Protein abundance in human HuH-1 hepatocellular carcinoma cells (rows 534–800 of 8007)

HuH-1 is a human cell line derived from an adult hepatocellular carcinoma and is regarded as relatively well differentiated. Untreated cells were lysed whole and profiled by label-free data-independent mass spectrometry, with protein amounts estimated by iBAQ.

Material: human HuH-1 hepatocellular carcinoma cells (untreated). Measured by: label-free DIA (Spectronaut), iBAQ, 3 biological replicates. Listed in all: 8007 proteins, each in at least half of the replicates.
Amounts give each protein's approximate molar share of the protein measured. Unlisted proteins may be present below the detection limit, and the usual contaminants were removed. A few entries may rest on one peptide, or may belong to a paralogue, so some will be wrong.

- RUVBL2 RuvB-like 2	0.022%
- TPM3 Tropomyosin alpha-3 chain	0.022%
- RBMX RNA-binding motif protein, X chromosome	0.022%
- DCUN1D5 DCN1-like protein 5	0.022%
- PSMB4 Proteasome subunit beta type-4	0.022%
- ALDOC Fructose-bisphosphate aldolase C	0.022%
- MYG1 MYG1 exonuclease	0.022%
- TOP1 DNA topoisomerase 1	0.022%
- CKB Creatine kinase B-type	0.021%
- AK1 Adenylate kinase isoenzyme 1	0.021%
- EIF3H Eukaryotic translation initiation factor 3 subunit H	0.021%
- VIL1 Villin-1	0.021%
- PDCD6IP Programmed cell death 6-interacting protein	0.021%
- TUBA4A Tubulin alpha-4A chain	0.021%
- PSMB5 Proteasome subunit beta type-5	0.021%
- DAZAP1 DAZ-associated protein 1	0.021%
- PSMA3 Proteasome subunit alpha type-3	0.021%
- ACAA2 3-ketoacyl-CoA thiolase, mitochondrial	0.021%
- TCEA1 Transcription elongation factor A protein 1	0.021%
- DARS1 Aspartate--tRNA ligase, cytoplasmic	0.021%
- FAM110D Protein FAM110D	0.021%
- PDCD6 Programmed cell death protein 6	0.021%
- UQCRC2 Cytochrome b-c1 complex subunit 2, mitochondrial	0.021%
- CNN2 Calponin-2	0.021%
- BCAP31 B-cell receptor-associated protein 31	0.021%
- ANP32E Acidic leucine-rich nuclear phosphoprotein 32 family member E	0.021%
- CMBL Carboxymethylenebutenolidase homolog	0.021%
- TUBB6 Tubulin beta-6 chain	0.021%
- BUB3 Mitotic checkpoint protein BUB3	0.021%
- HIGD1A HIG1 domain family member 1A, mitochondrial	0.02%
- RAD23B UV excision repair protein RAD23 homolog B	0.02%
- H1-0 Histone H1.0	0.02%
- MCM7 DNA replication licensing factor MCM7	0.02%
- YWHAH 14-3-3 protein eta	0.02%
- PSMC4 26S proteasome regulatory subunit 6B	0.02%
- PNP Purine nucleoside phosphorylase	0.02%
- KPNA2 Importin subunit alpha-1	0.02%
- PPIF Peptidyl-prolyl cis-trans isomerase F, mitochondrial	0.02%
- PSMD2 26S proteasome non-ATPase regulatory subunit 2	0.02%
- CHORDC1 Cysteine and histidine-rich domain-containing protein 1	0.02%
- GSR Glutathione reductase, mitochondrial	0.02%
- LCP1 Plastin-2	0.02%
- DHX15 ATP-dependent RNA helicase DHX15	0.02%
- SPTAN1 Spectrin alpha chain, non-erythrocytic 1	0.02%
- EIF3E Eukaryotic translation initiation factor 3 subunit E	0.02%
- NAXE NAD(P)H-hydrate epimerase	0.02%
- ECH1 Delta(3,5)-Delta(2,4)-dienoyl-CoA isomerase, mitochondrial	0.02%
- FBL rRNA 2'-O-methyltransferase fibrillarin	0.02%
- CPNE1 Copine-1	0.02%
- SLC3A2 Amino acid transporter heavy chain SLC3A2	0.02%
- RALY RNA-binding protein Raly	0.019%
- GNPDA2 Glucosamine-6-phosphate deaminase 2	0.019%
- GNG12 Guanine nucleotide-binding protein G(I)/G(S)/G(O) subunit gamma-12	0.019%
- GMFB Glia maturation factor beta	0.019%
- PAFAH1B2 Platelet-activating factor acetylhydrolase IB subunit alpha2	0.019%
- ANXA7 Annexin A7	0.019%
- PUF60 Poly(U)-binding-splicing factor PUF60	0.019%
- VARS1 Valine--tRNA ligase	0.019%
- DECR1 2,4-dienoyl-CoA reductase [(3E)-enoyl-CoA-producing], mitochondrial	0.019%
- RAB6A Ras-related protein Rab-6A	0.019%
- SLC25A11 Mitochondrial 2-oxoglutarate/malate carrier protein	0.019%
- CDC42 Cell division control protein 42 homolog	0.019%
- SNRPA U1 small nuclear ribonucleoprotein A	0.019%
- ADI1 Acireductone dioxygenase	0.019%
- ALDH7A1 Alpha-aminoadipic semialdehyde dehydrogenase	0.019%
- DLD Dihydrolipoyl dehydrogenase, mitochondrial	0.019%
- DNAJA1 DnaJ homolog subfamily A member 1	0.019%
- RALB Ras-related protein Ral-B	0.019%
- RAB5A Ras-related protein Rab-5A	0.019%
- RBM39 RNA-binding protein 39	0.019%
- RAB5C Ras-related protein Rab-5C	0.019%
- HSP90B2P Putative endoplasmin-like protein	0.019%
- PABPC4 Polyadenylate-binding protein 4	0.019%
- FARSB Phenylalanine--tRNA ligase beta subunit	0.018%
- MYL6 Myosin light polypeptide 6	0.018%
- MT-CO2 Cytochrome c oxidase subunit 2	0.018%
- MCM5 DNA replication licensing factor MCM5	0.018%
- SCCPDH Saccharopine dehydrogenase-like oxidoreductase	0.018%
- PSMB7 Proteasome subunit beta type-7	0.018%
- EIF4A2 Eukaryotic initiation factor 4A-II	0.018%
- NUDC Nuclear migration protein nudC	0.018%
- SEC22B Vesicle-trafficking protein SEC22b	0.018%
- SSRP1 FACT complex subunit SSRP1	0.018%
- RNPS1 RNA-binding protein with serine-rich domain 1	0.018%
- TP53I3 Quinone oxidoreductase PIG3	0.018%
- DNPH1 5-hydroxymethyl-dUMP N-hydrolase	0.018%
- DBI Acyl-CoA-binding protein	0.018%
- MTCH2 Mitochondrial carrier homolog 2	0.018%
- HYOU1 Hypoxia up-regulated protein 1	0.018%
- HMGN3 High mobility group nucleosome-binding domain-containing protein 3	0.018%
- NUDT21 Cleavage and polyadenylation specificity factor subunit 5	0.018%
- GSTM3 Glutathione S-transferase Mu 3	0.018%
- PDHB Pyruvate dehydrogenase E1 component subunit beta, mitochondrial	0.018%
- H1-1 Histone H1.1	0.018%
- ATP1B1 Sodium/potassium-transporting ATPase subunit beta-1	0.018%
- DSTN Destrin	0.018%
- AIFM1 Apoptosis-inducing factor 1, mitochondrial	0.018%
- EIF4G1 Eukaryotic translation initiation factor 4 gamma 1	0.018%
- SF3B2 Splicing factor 3B subunit 2	0.018%
- PFDN2 Prefoldin subunit 2	0.017%
- COPA Coatomer subunit alpha	0.017%
- CYC1 Cytochrome c1, heme protein, mitochondrial	0.017%
- AIMP1 Aminoacyl tRNA synthase complex-interacting multifunctional protein 1	0.017%
- EIF3L Eukaryotic translation initiation factor 3 subunit L	0.017%
- UFC1 Ubiquitin-fold modifier-conjugating enzyme 1	0.017%
- BANF1 Barrier-to-autointegration factor	0.017%
- PABPN1 Polyadenylate-binding protein 2	0.017%
- TMCO1 Calcium load-activated calcium channel	0.017%
- STOML2 Stomatin-like protein 2, mitochondrial	0.017%
- HSPH1 Heat shock protein 105 kDa	0.017%
- GLOD4 Glyoxalase domain-containing protein 4	0.017%
- DDX1 ATP-dependent RNA helicase DDX1	0.017%
- UBE2M NEDD8-conjugating enzyme Ubc12	0.017%
- WDR77 Methylosome protein WDR77	0.017%
- HIBADH 3-hydroxyisobutyrate dehydrogenase, mitochondrial	0.017%
- CAND1 Cullin-associated NEDD8-dissociated protein 1	0.017%
- GCHFR GTP cyclohydrolase 1 feedback regulatory protein	0.017%
- HNRNPH3 Heterogeneous nuclear ribonucleoprotein H3	0.017%
- MCM3 DNA replication licensing factor MCM3	0.017%
- RPN2 Dolichyl-diphosphooligosaccharide--protein glycosyltransferase subunit 2	0.017%
- NDUFB10 NADH dehydrogenase [ubiquinone] 1 beta subcomplex subunit 10	0.017%
- CPSF6 Cleavage and polyadenylation specificity factor subunit 6	0.017%
- CAPNS1 Calpain small subunit 1	0.017%
- RAB14 Ras-related protein Rab-14	0.017%
- UQCRFS1 Cytochrome b-c1 complex subunit Rieske, mitochondrial	0.016%
- MAT2A S-adenosylmethionine synthase isoform type-2	0.016%
- SRSF10 Serine/arginine-rich splicing factor 10	0.016%
- HARS1 Histidine--tRNA ligase, cytoplasmic	0.016%
- KYNU Kynureninase	0.016%
- PSMD14 26S proteasome non-ATPase regulatory subunit 14	0.016%
- FDPS Farnesyl pyrophosphate synthase	0.016%
- FARSA Phenylalanine--tRNA ligase alpha subunit	0.016%
- TMX1 Thioredoxin-related transmembrane protein 1	0.016%
- KHSRP Far upstream element-binding protein 2	0.016%
- MAP4 Microtubule-associated protein 4	0.016%
- HNRNPR Heterogeneous nuclear ribonucleoprotein R	0.016%
- QPRT Nicotinate-nucleotide pyrophosphorylase [carboxylating]	0.016%
- CORO1C Coronin-1C	0.016%
- CAT Catalase	0.016%
- ESYT1 Extended synaptotagmin-1	0.016%
- PGM1 Phosphoglucomutase-1	0.016%
- CAPRIN1 Caprin-1	0.016%
- SF3B6 Splicing factor 3B subunit 6	0.016%
- TFAM Transcription factor A, mitochondrial	0.016%
- OTUB1 Ubiquitin thioesterase OTUB1	0.016%
- MGST1 Microsomal glutathione S-transferase 1	0.016%
- ATP2A2 Sarcoplasmic/endoplasmic reticulum calcium ATPase 2	0.015%
- RSL1D1 Ribosomal L1 domain-containing protein 1	0.015%
- NIPSNAP1 Protein NipSnap homolog 1	0.015%
- FH Fumarate hydratase, mitochondrial	0.015%
- UFM1 Ubiquitin-fold modifier 1	0.015%
- G3BP2 Ras GTPase-activating protein-binding protein 2	0.015%
- DRG1 Developmentally-regulated GTP-binding protein 1	0.015%
- TARDBP TAR DNA-binding protein 43	0.015%
- PSMD3 26S proteasome non-ATPase regulatory subunit 3	0.015%
- BAG2 BAG family molecular chaperone regulator 2	0.015%
- PFDN6 Prefoldin subunit 6	0.015%
- SPRYD4 SPRY domain-containing protein 4	0.015%
- CPLX2 Complexin-2	0.015%
- MPST 3-mercaptopyruvate sulfurtransferase	0.015%
- COX7A2 Cytochrome c oxidase subunit 7A2, mitochondrial	0.015%
- UBE2K Ubiquitin-conjugating enzyme E2 K	0.015%
- ECI1 Enoyl-CoA delta isomerase 1, mitochondrial	0.015%
- EPRS1 Bifunctional glutamate/proline--tRNA ligase	0.015%
- ATOX1 Copper transport protein ATOX1	0.015%
- AARS1 Alanine--tRNA ligase, cytoplasmic	0.015%
- LMAN2 Vesicular integral-membrane protein VIP36	0.015%
- HPRT1 Hypoxanthine-guanine phosphoribosyltransferase	0.015%
- ADRM1 Proteasomal ubiquitin receptor ADRM1	0.015%
- PRKDC DNA-dependent protein kinase catalytic subunit	0.015%
- AHNAK Neuroblast differentiation-associated protein AHNAK	0.015%
- EIF3K Eukaryotic translation initiation factor 3 subunit K	0.015%
- LSM3 U6 snRNA-associated Sm-like protein LSm3	0.015%
- IL18 Interleukin-18	0.015%
- NOP2 28S rRNA (cytosine(4447)-C(5))-methyltransferase	0.015%
- DYNC1H1 Cytoplasmic dynein 1 heavy chain 1	0.015%
- LMNB2 Lamin-B2	0.015%
- RIDA 2-iminobutanoate/2-iminopropanoate deaminase	0.015%
- PSMD7 26S proteasome non-ATPase regulatory subunit 7	0.015%
- GARS1 Glycine--tRNA ligase	0.015%
- VDAC3 Non-selective voltage-gated ion channel VDAC3	0.015%
- HNRNPA0 Heterogeneous nuclear ribonucleoprotein A0	0.015%
- PSMD12 26S proteasome non-ATPase regulatory subunit 12	0.015%
- ATP5PB ATP synthase peripheral stalk subunit b, mitochondrial	0.015%
- PSPH Phosphoserine phosphatase	0.015%
- ALDH1L1 Cytosolic 10-formyltetrahydrofolate dehydrogenase	0.015%
- SNX3 Sorting nexin-3	0.015%
- BCCIP BRCA2 and CDKN1A-interacting protein	0.015%
- MPDU1 Mannose-P-dolichol utilization defect 1 protein	0.015%
- SFXN1 Sideroflexin-1	0.015%
- EWSR1 RNA-binding protein EWS	0.015%
- MAGI3 Membrane-associated guanylate kinase, WW and PDZ domain-containing protein 3	0.015%
- RTRAF RNA transcription, translation and transport factor protein	0.015%
- SURF4 Surfeit locus protein 4	0.015%
- AIMP2 Aminoacyl tRNA synthase complex-interacting multifunctional protein 2	0.015%
- PSMD4 26S proteasome non-ATPase regulatory subunit 4	0.015%
- SH3BGRL3 SH3 domain-binding glutamic acid-rich-like protein 3	0.015%
- MCM4 DNA replication licensing factor MCM4	0.014%
- MRPS34 Small ribosomal subunit protein mS34	0.014%
- COPB1 Coatomer subunit beta	0.014%
- PGLS 6-phosphogluconolactonase	0.014%
- PSMD13 26S proteasome non-ATPase regulatory subunit 13	0.014%
- BTF3 Transcription factor BTF3	0.014%
- PDHA1 Pyruvate dehydrogenase E1 component subunit alpha, somatic form, mitochondrial	0.014%
- ESD S-formylglutathione hydrolase	0.014%
- IARS1 Isoleucine--tRNA ligase, cytoplasmic	0.014%
- CYB5R3 NADH-cytochrome b5 reductase 3	0.014%
- SEPTIN2 Septin-2	0.014%
- SEC23A Protein transport protein Sec23A	0.014%
- ACO1 Cytoplasmic aconitate hydratase	0.014%
- API5 Apoptosis inhibitor 5	0.014%
- ARPC2 Actin-related protein 2/3 complex subunit 2	0.014%
- IDI1 Isopentenyl-diphosphate Delta-isomerase 1	0.014%
- UQCRQ Cytochrome b-c1 complex subunit 8	0.014%
- PAK2 Serine/threonine-protein kinase PAK 2	0.014%
- VCL Vinculin	0.014%
- TIMM13 Mitochondrial import inner membrane translocase subunit Tim13	0.014%
- SARS1 Serine--tRNA ligase, cytoplasmic	0.014%
- SLC25A13 Electrogenic aspartate/glutamate antiporter SLC25A13, mitochondrial	0.014%
- TARS1 Threonine--tRNA ligase 1, cytoplasmic	0.014%
- MARCKS Myristoylated alanine-rich C-kinase substrate	0.014%
- BLVRA Biliverdin reductase A	0.014%
- ACOT13 Acyl-coenzyme A thioesterase 13	0.014%
- IMMT MICOS complex subunit MIC60	0.014%
- GNPDA1 Glucosamine-6-phosphate deaminase 1	0.014%
- MAPK1 Mitogen-activated protein kinase 1	0.014%
- DAD1 Dolichyl-diphosphooligosaccharide--protein glycosyltransferase subunit DAD1	0.014%
- STAU1 Double-stranded RNA-binding protein Staufen homolog 1	0.014%
- TNPO1 Transportin-1	0.014%
- NOP10 H/ACA ribonucleoprotein complex subunit 3	0.014%
- PAPSS2 Bifunctional 3'-phosphoadenosine 5'-phosphosulfate synthase 2	0.014%
- PSMD6 26S proteasome non-ATPase regulatory subunit 6	0.014%
- PPP2CB Serine/threonine-protein phosphatase 2A catalytic subunit beta isoform	0.014%
- ZNF706 Zinc finger protein 706	0.014%
- DTYMK Thymidylate kinase	0.014%
- NPEPPS Puromycin-sensitive aminopeptidase	0.014%
- SEC61G Protein transport protein Sec61 subunit gamma	0.014%
- HMGCS2 Hydroxymethylglutaryl-CoA synthase, mitochondrial	0.014%
- TAX1BP3 Tax1-binding protein 3	0.014%
- PRMT5 Protein arginine N-methyltransferase 5	0.013%
- RPL37A Large ribosomal subunit protein eL43	0.013%
- SRSF11 Serine/arginine-rich splicing factor 11	0.013%
- UQCRB Cytochrome b-c1 complex subunit 7	0.013%
- TFG Protein TFG	0.013%
- GTF2I General transcription factor II-I	0.013%
- PSMD9 26S proteasome non-ATPase regulatory subunit 9	0.013%
- GRHPR Glyoxylate reductase/hydroxypyruvate reductase	0.013%
- YARS1 Tyrosine--tRNA ligase, cytoplasmic	0.013%
- VAPB Vesicle-associated membrane protein-associated protein B/C	0.013%
- FKBP2 Peptidyl-prolyl cis-trans isomerase FKBP2	0.013%
- PPP1CC Serine/threonine-protein phosphatase PP1-gamma catalytic subunit	0.013%
- ACY1 Aminoacylase-1	0.013%
- TST Thiosulfate sulfurtransferase	0.013%
- SERPINB1 Leukocyte elastase inhibitor	0.013%
- UBA2 SUMO-activating enzyme subunit 2	0.013%
- DDAH1 N(G),N(G)-dimethylarginine dimethylaminohydrolase 1	0.013%
- PLS3 Plastin-3	0.013%
- ARL1 ADP-ribosylation factor-like protein 1	0.013%
- EIF5 Eukaryotic translation initiation factor 5	0.013%
- LLPH Protein LLP homolog	0.013%
- ALDH18A1 Delta-1-pyrroline-5-carboxylate synthase	0.013%
- ABCE1 ATP-binding cassette sub-family E member 1	0.013%
- HDLBP Vigilin	0.013%
- ETF1 Eukaryotic peptide chain release factor subunit 1	0.013%
- FAM162A Protein FAM162A	0.013%
- IDH3A Isocitrate dehydrogenase [NAD] subunit alpha, mitochondrial	0.013%
- VPS26A Vacuolar protein sorting-associated protein 26A	0.013%